**Human H9 stem cells four days into NGN2-induced neuronal conversion compared with undifferentiated cells [1-248 of 5474]**

Human H9 embryonic stem cells engineered to express the proneural factor NGN2 on doxycycline treatment were harvested on day 4 of conversion and compared with the undifferentiated starting cells. NGN2 expression drives a rapid switch from pluripotency towards excitatory neuron identity. The data come from a study of autophagy-driven remodelling of the endoplasmic reticulum during neurogenesis.

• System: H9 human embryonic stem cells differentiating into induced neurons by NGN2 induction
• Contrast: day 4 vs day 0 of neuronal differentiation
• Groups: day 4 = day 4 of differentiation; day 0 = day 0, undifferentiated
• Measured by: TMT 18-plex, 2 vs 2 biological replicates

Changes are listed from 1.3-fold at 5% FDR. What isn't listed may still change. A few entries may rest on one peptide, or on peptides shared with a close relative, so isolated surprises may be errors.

Of 8560 proteins tested, 2761 were higher and 2713 lower in “day 4” than in “day 0”.

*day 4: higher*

| gene | protein id | name | factor | same direction in |
| --- | --- | --- | --- | --- |
| S100A1 | P23297 | Protein S100-A1 | 240× | 2/2 |
| APOBEC2 | Q9Y235 | C->U-editing enzyme APOBEC-2 | 180× | 2/2 |
| GGT5 | P36269 | Glutathione hydrolase 5 proenzyme | 94× | 2/2 |
| UNC45B | Q8IWX7 | Protein unc-45 homolog B | 77× | 2/2 |
| CA4 | P22748 | Carbonic anhydrase 4 | 50× | 2/2 |
| POU3F2 | P20265 | POU domain, class 3, transcription factor 2 | 48× | 2/2 |
| NTRK1 | P04629 | High affinity nerve growth factor receptor | 41× | 2/2 |
| MVP | Q14764 | Major vault protein | 40× | 2/2 |
| B4GALNT1 | Q00973 | Beta-1,4 N-acetylgalactosaminyltransferase 1 | 36× | 2/2 |
| PRTG | Q2VWP7 | Protogenin | 35× | 2/2 |
| TGFB2 | P61812 | Transforming growth factor beta-2 proprotein | 30× | 2/2 |
| CADM3 | Q8N126 | Cell adhesion molecule 3 | 29× | 2/2 |
| GLIPR2 | Q9H4G4 | Golgi-associated plant pathogenesis-related protein 1 | 28× | 2/2 |
| SUSD2 | Q9UGT4 | Sushi domain-containing protein 2 | 27× | 2/2 |
| ZNF185 | O15231 | Zinc finger protein 185 | 25× | 2/2 |
| SLC44A3 | Q8N4M1 | Choline transporter-like protein 3 | 25× | 2/2 |
| PTGS2 | P35354 | Prostaglandin G/H synthase 2 | 24× | 2/2 |
| PALMD | Q9NP74 | Palmdelphin | 24× | 2/2 |
| FMN2 | Q9NZ56 | Formin-2 | 23× | 2/2 |
| PTGS1 | P23219 | Prostaglandin G/H synthase 1 | 22× | 2/2 |
| ZEB2 | O60315 | Zinc finger E-box-binding homeobox 2 | 21× | 2/2 |
| NIM1K | Q8IY84 | Serine/threonine-protein kinase NIM1 | 21× | 2/2 |
| CAT | P04040 | Catalase | 21× | 2/2 |
| TPPP3 | Q9BW30 | Tubulin polymerization-promoting protein family member 3 | 20× | 2/2 |
| ARHGEF25 | Q86VW2 | Rho guanine nucleotide exchange factor 25 | 20× | 2/2 |
| ARSF | P54793 | Arylsulfatase F | 19× | 2/2 |
| PPP1R9A | Q9ULJ8 | Neurabin-1 | 19× | 2/2 |
| SVIL | O95425 | Supervillin | 18× | 2/2 |
| ODC1 | P11926 | Ornithine decarboxylase | 18× | 2/2 |
| SLC17A7 | Q9P2U7 | Vesicular glutamate transporter 1 | 18× | 2/2 |
| PPP1R9B | Q96SB3 | Neurabin-2 | 18× | 2/2 |
| MYL4 | P12829 | Myosin light chain 4 | 18× | 2/2 |
| GREB1L | Q9C091 | GREB1-like protein | 18× | 2/2 |
| GRK5 | P34947 | G protein-coupled receptor kinase 5 | 17× | 2/2 |
| CNTN3 | Q9P232 | Contactin-3 | 17× | 2/2 |
| BASP1 | P80723 | Brain acid soluble protein 1 | 17× | 2/2 |
| GATM | P50440 | Glycine amidinotransferase, mitochondrial | 16× | 2/2 |
| CDKN2C | P42773 | Cyclin-dependent kinase 4 inhibitor C | 16× | 2/2 |
| CDH15 | P55291 | Cadherin-15 | 16× | 2/2 |
| CNTN4 | Q8IWV2 | Contactin-4 | 16× | 2/2 |
| LOXL4 | Q96JB6 | Lysyl oxidase homolog 4 | 16× | 2/2 |
| EYA4 | O95677 | Protein phosphatase EYA4 | 15× | 2/2 |
| COL1A2 | P08123 | Collagen alpha-2(I) chain | 15× | 2/2 |
| SYP | P08247 | Synaptophysin | 15× | 2/2 |
| FIGNL2 | A6NMB9 | Fidgetin-like protein 2 | 15× | 2/2 |
| SLC36A1 | Q7Z2H8 | Proton-coupled amino acid transporter 1 | 15× | 2/2 |
| HRC | P23327 | Sarcoplasmic reticulum histidine-rich calcium-binding protein | 15× | 2/2 |
| CDH10 | Q9Y6N8 | Cadherin-10 | 14× | 2/2 |
| MYO7A | Q13402 | Unconventional myosin-VIIa | 14× | 2/2 |
| CHRD | Q9H2X0 | Chordin | 14× | 2/2 |
| EBF1 | Q9UH73 | Transcription factor COE1 | 14× | 2/2 |
| LRFN1 | Q9P244 | Leucine-rich repeat and fibronectin type III domain-containing protein 1 | 14× | 2/2 |
| SLC18A3 | Q16572 | Vesicular acetylcholine transporter | 14× | 2/2 |
| BDNF | P23560 | Neurotrophic factor BDNF precursor form | 13× | 2/2 |
| RAB26 | Q9ULW5 | Ras-related protein Rab-26 | 13× | 2/2 |
| GALNT5 | Q7Z7M9 | Polypeptide N-acetylgalactosaminyltransferase 5 | 13× | 2/2 |
| NID2 | Q14112 | Nidogen-2 | 13× | 2/2 |
| ATP1B2 | P14415 | Sodium/potassium-transporting ATPase subunit beta-2 | 13× | 2/2 |
| NGFR | P08138 | Tumor necrosis factor receptor superfamily member 16 | 13× | 2/2 |
| NEUROG2 | Q9H2A3 | Neurogenin-2 | 12× | 2/2 |
| CHRNB4 | P30926 | Neuronal acetylcholine receptor subunit beta-4 | 12× | 2/2 |
| IGDCC4 | Q8TDY8 | Immunoglobulin superfamily DCC subclass member 4 | 12× | 2/2 |
| NDRG1 | Q92597 | Protein NDRG1 | 12× | 2/2 |
| RIN2 | Q8WYP3 | Ras and Rab interactor 2 | 12× | 2/2 |
| COL1A1 | P02452 | Collagen alpha-1(I) chain | 12× | 2/2 |
| CMTM7 | Q96FZ5 | CKLF-like MARVEL transmembrane domain-containing protein 7 | 12× | 2/2 |
| KCTD12 | Q96CX2 | BTB/POZ domain-containing protein KCTD12 | 12× | 2/2 |
| STYXL2 | Q5VZP5 | Serine/threonine/tyrosine-interacting-like protein 2 | 11× | 2/2 |
| MRC2 | Q9UBG0 | C-type mannose receptor 2 | 11× | 2/2 |
| FOXP2 | O15409 | Forkhead box protein P2 | 11× | 2/2 |
| DBN1 | Q16643 | Drebrin | 11× | 2/2 |
| SORCS2 | Q96PQ0 | VPS10 domain-containing receptor SorCS2 | 11× | 2/2 |
| PPP1R14A | Q96A00 | Protein phosphatase 1 regulatory subunit 14A | 11× | 2/2 |
| SDK2 | Q58EX2 | Protein sidekick-2 | 11× | 2/2 |
| GPCPD1 | Q9NPB8 | Glycerophosphocholine phosphodiesterase GPCPD1 | 11× | 2/2 |
| ABCD2 | Q9UBJ2 | ATP-binding cassette sub-family D member 2 | 11× | 2/2 |
| PHC2 | Q8IXK0 | Polyhomeotic-like protein 2 | 11× | 2/2 |
| ZEB1 | P37275 | Zinc finger E-box-binding homeobox 1 | 11× | 2/2 |
| TRADD | Q15628 | Tumor necrosis factor receptor type 1-associated DEATH domain protein | 11× | 2/2 |
| AGT | P01019 | Angiotensinogen | 10× | 2/2 |
| EBF3 | Q9H4W6 | Transcription factor COE3 | 10× | 2/2 |
| ACTL6B | O94805 | Actin-like protein 6B | 10× | 2/2 |
| SPTBN2 | O15020 | Spectrin beta chain, non-erythrocytic 2 | 10× | 2/2 |
| CADM1 | Q9BY67 | Cell adhesion molecule 1 | 10× | 2/2 |
| CLDN5 | O00501 | Claudin-5 | 10× | 2/2 |
| COL5A3 | P25940 | Collagen alpha-3(V) chain | 9.9× | 2/2 |
| MYO18A | Q92614 | Unconventional myosin-XVIIIa | 9.9× | 2/2 |
| ZBTB18 | Q99592 | Zinc finger and BTB domain-containing protein 18 | 9.9× | 2/2 |
| LIMA1 | Q9UHB6 | LIM domain and actin-binding protein 1 | 9.9× | 2/2 |
| AMH | P03971 | Muellerian-inhibiting factor | 9.8× | 2/2 |
| APBB3 | O95704 | Amyloid-beta A4 precursor protein-binding family B member 3 | 9.8× | 2/2 |
| PROS1 | P07225 | Vitamin K-dependent protein S | 9.7× | 2/2 |
| ATP6V1G2 | O95670 | V-type proton ATPase subunit G 2 | 9.6× | 2/2 |
| PDLIM4 | P50479 | PDZ and LIM domain protein 4 | 9.6× | 2/2 |
| LMOD1 | P29536 | Leiomodin-1 | 9.5× | 2/2 |
| CNTN1 | Q12860 | Contactin-1 | 9.4× | 2/2 |
| PABPC5 | Q96DU9 | Polyadenylate-binding protein 5 | 9.2× | 2/2 |
| ALDH1L1 | O75891 | Cytosolic 10-formyltetrahydrofolate dehydrogenase | 9.2× | 2/2 |
| MAN2B2 | Q9Y2E5 | Epididymis-specific alpha-mannosidase | 9.1× | 2/2 |
| TRPM4 | Q8TD43 | Transient receptor potential cation channel subfamily M member 4 | 9.1× | 2/2 |
| TP53I11 | O14683 | Tumor protein p53-inducible protein 11 | 9.1× | 2/2 |
| PRKCE | Q02156 | Protein kinase C epsilon type | 9× | 2/2 |
| PCBP4 | P57723 | Poly(rC)-binding protein 4 | 9× | 2/2 |
| ACTN3 | Q08043 | Alpha-actinin-3 | 9× | 2/2 |
| SEMA3C | Q99985 | Semaphorin-3C | 9× | 2/2 |
| NCALD | P61601 | Neurocalcin-delta | 8.9× | 2/2 |
| NPR2 | P20594 | Atrial natriuretic peptide receptor 2 | 8.8× | 2/2 |
| PRRT1 | Q99946 | Proline-rich transmembrane protein 1 | 8.8× | 2/2 |
| ELAVL3 | Q14576 | ELAV-like protein 3 | 8.8× | 2/2 |
| PKDCC | Q504Y2 | Extracellular tyrosine-protein kinase PKDCC | 8.7× | 2/2 |
| INPP1 | P49441 | Inositol polyphosphate 1-phosphatase | 8.6× | 2/2 |
| IGFBPL1 | Q8WX77 | Insulin-like growth factor-binding protein-like 1 | 8.6× | 2/2 |
| DNM1 | Q05193 | Dynamin-1 | 8.4× | 2/2 |
| HSPA4L | O95757 | Heat shock 70 kDa protein 4L | 8.3× | 2/2 |
| LYST | Q99698 | Lysosomal-trafficking regulator | 8.3× | 2/2 |
| ALDOB | P05062 | Fructose-bisphosphate aldolase B | 8.1× | 2/2 |
| BMP1 | P13497 | Bone morphogenetic protein 1 | 8.1× | 2/2 |
| MECOM | Q03112 | Histone-lysine N-methyltransferase MECOM | 8× | 2/2 |
| STX1A | Q16623 | Syntaxin-1A | 7.9× | 2/2 |
| POLR3GL | Q9BT43 | DNA-directed RNA polymerase III subunit RPC7-like | 7.9× | 2/2 |
| TMEM132E | Q6IEE7 | Transmembrane protein 132E | 7.8× | 2/2 |
| TENM4 | Q6N022 | Teneurin-4 | 7.8× | 2/2 |
| TMEM120B | A0PK00 | Transmembrane protein 120B | 7.8× | 2/2 |
| KHDRBS2 | Q5VWX1 | KH domain-containing, RNA-binding, signal transduction-associated protein 2 | 7.8× | 2/2 |

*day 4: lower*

| gene | accession | name | factor | same direction in |
| --- | --- | --- | --- | --- |
| NFE2L3 | Q9Y4A8 | Nuclear factor erythroid 2-related factor 3 | 110× | 2/2 |
| ANOS1 | P23352 | Anosmin-1 | 95× | 2/2 |
| L1TD1 | Q5T7N2 | LINE-1 type transposase domain-containing protein 1 | 94× | 2/2 |
| ZSCAN10 | Q96SZ4 | Zinc finger and SCAN domain-containing protein 10 | 71× | 2/2 |
| LARGE2 | Q8N3Y3 | Xylosyl- and glucuronyltransferase LARGE2 | 64× | 2/2 |
| PRDM14 | Q9GZV8 | PR domain zinc finger protein 14 | 50× | 2/2 |
| DNMT3B | Q9UBC3 | DNA (cytosine-5)-methyltransferase 3B | 49× | 2/2 |
| PLPP2 | O43688 | Phospholipid phosphatase 2 | 49× | 2/2 |
| CRIPTO | P13385 | Protein Cripto | 42× | 2/2 |
| FAM83G | A6ND36 | Protein FAM83G | 41× | 2/2 |
| VRTN | Q9H8Y1 | Vertnin | 41× | 2/2 |
| SLC38A2 | Q96QD8 | Sodium-coupled neutral amino acid symporter 2 | 37× | 2/2 |
| CDH3 | P22223 | Cadherin-3 | 36× | 2/2 |
| GAL | P22466 | Galanin peptides | 35× | 2/2 |
| RAB17 | Q9H0T7 | Ras-related protein Rab-17 | 31× | 2/2 |
| RARRES2 | Q99969 | Retinoic acid receptor responder protein 2 | 31× | 2/2 |
| C6orf132 | Q5T0Z8 | Uncharacterized protein C6orf132 | 28× | 2/2 |
| CHLSN | Q9BRJ6 | Protein cholesin | 25× | 2/2 |
| SYT6 | Q5T7P8 | Synaptotagmin-6 | 24× | 2/2 |
| MMP25 | Q9NPA2 | Matrix metalloproteinase-25 | 23× | 2/2 |
| FAM83F | Q8NEG4 | Protein FAM83F | 23× | 2/2 |
| KDR | P35968 | Vascular endothelial growth factor receptor 2 | 23× | 2/2 |
| CD74 | P04233 | HLA class II histocompatibility antigen gamma chain | 23× | 2/2 |
| FGFBP3 | Q8TAT2 | Fibroblast growth factor-binding protein 3 | 22× | 2/2 |
| RIPOR2 | Q9Y4F9 | Rho family-interacting cell polarization regulator 2 | 21× | 2/2 |
| KLHDC7A | Q5VTJ3 | Kelch domain-containing protein 7A | 21× | 2/2 |
| SPINT1 | O43278 | Kunitz-type protease inhibitor 1 | 20× | 2/2 |
| CLDN6 | P56747 | Claudin-6 | 19× | 2/2 |
| RASGRP2 | Q7LDG7 | RAS guanyl-releasing protein 2 | 19× | 2/2 |
| MID1IP1 | Q9NPA3 | Mid1-interacting protein 1 | 19× | 2/2 |
| EPCAM | P16422 | Epithelial cell adhesion molecule | 19× | 2/2 |
| SLC1A3 | P43003 | Excitatory amino acid transporter 1 | 18× | 2/2 |
| PRSS8 | Q16651 | Prostasin | 18× | 2/2 |
| APOBEC3B | Q9UH17 | DNA dC->dU-editing enzyme APOBEC-3B | 18× | 2/2 |
| FGFR4 | P22455 | Fibroblast growth factor receptor 4 | 18× | 2/2 |
| DPPA4 | Q7L190 | Developmental pluripotency-associated protein 4 | 17× | 2/2 |
| CCDC141 | Q6ZP82 | Coiled-coil domain-containing protein 141 | 17× | 2/2 |
| FAR2 | Q96K12 | Fatty acyl-CoA reductase 2 | 17× | 2/2 |
| GALNT3 | Q14435 | Polypeptide N-acetylgalactosaminyltransferase 3 | 17× | 2/2 |
| ESRP1 | Q6NXG1 | Epithelial splicing regulatory protein 1 | 17× | 2/2 |
| EIF4E1B | A6NMX2 | Eukaryotic translation initiation factor 4E type 1B | 16× | 2/2 |
| NSG1 | P42857 | Neuronal vesicle trafficking-associated protein 1 | 16× | 2/2 |
| EPHA1 | P21709 | Ephrin type-A receptor 1 | 16× | 2/2 |
| SLC7A3 | Q8WY07 | Cationic amino acid transporter 3 | 15× | 2/2 |
| NTS | P30990 | Neurotensin/neuromedin N | 15× | 2/2 |
| RBPMS2 | Q6ZRY4 | RNA-binding protein with multiple splicing 2 | 14× | 2/2 |
| RAB19 | A4D1S5 | Ras-related protein Rab-19 | 14× | 2/2 |
| PPL | O60437 | Periplakin | 14× | 2/2 |
| OCLN | Q16625 | Occludin | 14× | 2/2 |
| TOR4A | Q9NXH8 | Torsin-4A | 14× | 2/2 |
| IDO1 | P14902 | Indoleamine 2,3-dioxygenase 1 | 14× | 2/2 |
| RND3 | P61587 | Rho-related GTP-binding protein RhoE | 13× | 2/2 |
| DPEP1 | P16444 | Dipeptidase 1 | 13× | 2/2 |
| CAPN6 | Q9Y6Q1 | Calpain-6 | 13× | 2/2 |
| SARG | Q9BW04 | Specifically androgen-regulated gene protein | 13× | 2/2 |
| TC2N | Q8N9U0 | Tandem C2 domains nuclear protein | 13× | 2/2 |
| FBLIM1 | Q8WUP2 | Filamin-binding LIM protein 1 | 13× | 2/2 |
| SLC2A1 | P11166 | Solute carrier family 2, facilitated glucose transporter member 1 | 12× | 2/2 |
| SPRY4 | Q9C004 | Protein sprouty homolog 4 | 12× | 2/2 |
| TPM1 | P09493 | Tropomyosin alpha-1 chain | 12× | 2/2 |
| FRAS1 | Q86XX4 | Extracellular matrix organizing protein FRAS1 | 12× | 2/2 |
| EPS8L1 | Q8TE68 | Epidermal growth factor receptor kinase substrate 8-like protein 1 | 12× | 2/2 |
| ELMO3 | Q96BJ8 | Engulfment and cell motility protein 3 | 12× | 2/2 |
| PIPOX | Q9P0Z9 | Peroxisomal sarcosine oxidase | 11× | 2/2 |
| SFRP2 | Q96HF1 | Secreted frizzled-related protein 2 | 11× | 2/2 |
| PRR5-ARHGAP8 | B1AHC4 | PRR5-ARHGAP8 readthrough, PRR5-ARHGAP8 readthrough | 11× | 2/2 |
| ERBB3 | P21860 | Receptor tyrosine-protein kinase erbB-3 | 11× | 2/2 |
| SALL2 | Q9Y467 | Sal-like protein 2 | 11× | 2/2 |
| QPCT | Q16769 | Glutaminyl-peptide cyclotransferase | 11× | 2/2 |
| CCL26 | Q9Y258 | C-C motif chemokine 26 | 11× | 2/2 |
| PMEL | P40967 | Melanocyte protein PMEL | 11× | 2/2 |
| CYP2S1 | Q96SQ9 | Cytochrome P450 2S1 | 11× | 2/2 |
| MARVELD3 | Q96A59 | MARVEL domain-containing protein 3 | 11× | 2/2 |
| CCND1 | P24385 | G1/S-specific cyclin-D1 | 11× | 2/2 |
| PODXL | O00592 | Podocalyxin | 11× | 2/2 |
| ST14 | Q9Y5Y6 | Suppressor of tumorigenicity 14 protein | 10× | 2/2 |
| CYB561 | P49447 | Transmembrane ascorbate-dependent reductase CYB561 | 10× | 2/2 |
| SLC6A6 | P31641 | Sodium- and chloride-dependent taurine transporter | 10× | 2/2 |
| LEFTY2 | O00292 | Left-right determination factor 2 | 10× | 2/2 |
| TNK1 | Q13470 | Non-receptor tyrosine-protein kinase TNK1 | 9.9× | 2/2 |
| SHANK2 | Q9UPX8 | SH3 and multiple ankyrin repeat domains protein 2 | 9.8× | 2/2 |
| PCSK9 | Q8NBP7 | Proprotein convertase subtilisin/kexin type 9 | 9.8× | 2/2 |
| KCTD14 | Q9BQ13 | BTB/POZ domain-containing protein KCTD14 | 9.8× | 2/2 |
| RAB25 | P57735 | Ras-related protein Rab-25 | 9.5× | 2/2 |
| GLT8D2 | Q9H1C3 | Glycosyltransferase 8 domain-containing protein 2 | 9.5× | 2/2 |
| ITGB5 | P18084 | Integrin beta-5 | 9.5× | 2/2 |
| RET | P07949 | Proto-oncogene tyrosine-protein kinase receptor Ret | 9.4× | 2/2 |
| LCK | P06239 | Tyrosine-protein kinase Lck | 9.4× | 2/2 |
| PARP14 | Q460N5 | Protein mono-ADP-ribosyltransferase PARP14 | 9.4× | 2/2 |
| GRHL2 | Q6ISB3 | Grainyhead-like protein 2 homolog | 9.2× | 2/2 |
| CAVIN1 | Q6NZI2 | Caveolae-associated protein 1 | 9× | 2/2 |
| CAVIN3 | Q969G5 | Caveolae-associated protein 3 | 9× | 2/2 |
| ARAP3 | Q8WWN8 | Arf-GAP with Rho-GAP domain, ANK repeat and PH domain-containing protein 3 | 8.9× | 2/2 |
| SEMA6A | Q9H2E6 | Semaphorin-6A | 8.9× | 2/2 |
| PRKCH | P24723 | Protein kinase C eta type | 8.8× | 2/2 |
| PRUNE2 | Q8WUY3 | Protein prune homolog 2 | 8.8× | 2/2 |
| PDZD4 | Q76G19 | PDZ domain-containing protein 4 | 8.8× | 2/2 |
| HMGCS1 | Q01581 | Hydroxymethylglutaryl-CoA synthase, cytoplasmic | 8.7× | 2/2 |
| CDH1 | P12830 | Cadherin-1 | 8.6× | 2/2 |
| CDC34 | P49427 | Ubiquitin-conjugating enzyme E2 R1 | 8.5× | 2/2 |
| DUSP6 | Q16828 | Dual specificity protein phosphatase 6 | 8.3× | 2/2 |
| SLC6A15 | Q9H2J7 | Sodium-dependent neutral amino acid transporter B(0)AT2 | 8.3× | 2/2 |
| PCDH1 | Q08174 | Protocadherin-1 | 8.3× | 2/2 |
| DSG2 | Q14126 | Desmoglein-2 | 8.3× | 2/2 |
| GAL3ST3 | Q96A11 | Galactose-3-O-sulfotransferase 3 | 8.1× | 2/2 |
| TOP2A | P11388 | DNA topoisomerase 2-alpha | 8× | 2/2 |
| ESPL1 | Q14674 | Separin | 7.9× | 2/2 |
| TAGLN | Q01995 | Transgelin | 7.9× | 2/2 |
| PTPRZ1 | P23471 | Receptor-type tyrosine-protein phosphatase zeta | 7.9× | 2/2 |
| GJA1 | P17302 | Gap junction alpha-1 protein | 7.8× | 2/2 |
| NAT2 | P11245 | Arylamine N-acetyltransferase 2 | 7.7× | 2/2 |
| ARHGAP23 | Q9P227 | Rho GTPase-activating protein 23 | 7.7× | 2/2 |
| STEAP3 | Q658P3 | Metalloreductase STEAP3 | 7.7× | 2/2 |
| PYCARD | Q9ULZ3 | Apoptosis-associated speck-like protein containing a CARD | 7.7× | 2/2 |
| POLR3G | O15318 | DNA-directed RNA polymerase III subunit RPC7 | 7.5× | 2/2 |
| ARFGEF3 | Q5TH69 | Brefeldin A-inhibited guanine nucleotide-exchange protein 3 | 7.4× | 2/2 |
| JARID2 | Q92833 | Protein Jumonji | 7.4× | 2/2 |
| RBM47 | A0AV96 | RNA-binding protein 47 | 7.3× | 2/2 |
| ITGA6 | P23229 | Integrin alpha-6 | 7.3× | 2/2 |
| EPPK1 | P58107 | Epiplakin | 7.2× | 2/2 |
| CHGA | P10645 | Chromogranin-A | 7.2× | 2/2 |
| TDRP | Q86YL5 | Testis development-related protein | 7.2× | 2/2 |
| SLC2A3 | P11169 | Solute carrier family 2, facilitated glucose transporter member 3 | 7.1× | 2/2 |
| NLGN4X | Q8N0W4 | Neuroligin-4, X-linked | 7.1× | 2/2 |

The neural transcription factor POU3F2 (BRN2) and the neuronal adhesion molecule CADM3 are among the strongest rises, together with ZEB2 and TGFB2. Pluripotency proteins PRDM14, DNMT3B, CRIPTO, ZSCAN10 and L1TD1 fall 40- to 95-fold. Epithelial proteins of the stem cell colonies, such as CDH3, CLDN6 and SPINT1, also decline.